Akap6 – A kinase (PRKA) anchor protein 6, Mus musculus

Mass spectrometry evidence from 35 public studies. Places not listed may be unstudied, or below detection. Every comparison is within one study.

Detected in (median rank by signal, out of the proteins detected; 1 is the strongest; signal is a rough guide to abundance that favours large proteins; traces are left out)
- forearm bone [no. 480 of 6400 (1 study)]
- pelvis [no. 720 of 6100 (1 study)]
- tibialis anterior muscle [no. 760 of 2800 (1 study)]
- heart left ventricle [no. 1600 of 5100 (1 study)]
- soleus muscle [no. 2400 of 5100 (2 studies, 1900 to 2900)]
- heart [no. 2500 of 4800 (12 studies, middle half 1900 to 3300)]
- left atrium [no. 2700 of 5500 (1 study)]
- cortical neurons [no. 3400 of 8600 (1 study)]
- right atrium [no. 2800 of 5500 (1 study)]
- osteoclasts [no. 2400 of 3500 (1 study)]
- left ventricle [no. 2900 of 4900 (2 studies)]
- right ventricle [no. 3000 of 5000 (2 studies, 2900 to 3200)]
- cerebral cortex [no. 3900 of 7500 (2 studies, 3700 to 4000)]
- hippocampus [no. 3800 of 7100 (2 studies, 3500 to 4100)]
- brain [no. 3800 of 7100 (4 studies, 3100 to 5100)]
- femur [no. 3600 of 6200 (1 study)]
- CD8+ T cells [no. 4200 of 7700 (1 study)]
- thalamus [no. 4900 of 8800 (1 study)]
- hippocampal neurons [no. 5000 of 8000 (1 study)]
- liver [no. 5700 of 9200 (2 studies, 4700 to 6700)]
- kidney [no. 7400 of 11000 (1 study)]

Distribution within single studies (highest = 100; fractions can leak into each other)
- brain 100, liver 32, kidney 24

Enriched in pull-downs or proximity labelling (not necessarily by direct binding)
- PSD-targeted TurboID vs no TurboID, in streptavidin pull-downs from somatosensory cortex of Tlx3-Cre mice (layer 5 IT neurons): quantified only in Tlx3 PSD (n=2)
- PSD-targeted TurboID vs no TurboID, in streptavidin pull-downs from somatosensory cortex of Sim1-Cre mice (layer 5 PT neurons): quantified only in Sim1 PSD (n=2)

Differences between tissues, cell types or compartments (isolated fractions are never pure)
- kidney vs brain, in Mus musculus: 4.3-fold lower (n=2)
- liver vs brain, in Mus musculus: 3.1-fold lower (n=2)
- right atrium vs right ventricle, in heart tissue of mice: 1.6-fold higher (n=3)

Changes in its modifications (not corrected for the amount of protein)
- S1328 phosphorylation (E9Q9K8): high KCl (56 mM, 5 min) vs low KCl (5.6 mM, 5 min), in cultured hippocampal neurons from mouse embryos (DIV21): 1.7-fold lower (n=4)
- T182 and/or S189 phosphorylation (E9Q9K8): MEK inhibitor vs DMSO, in mouse Ba/F3 pro-B cells expressing JAK2 V617F: quantified only in MEK inhibitor (n=4)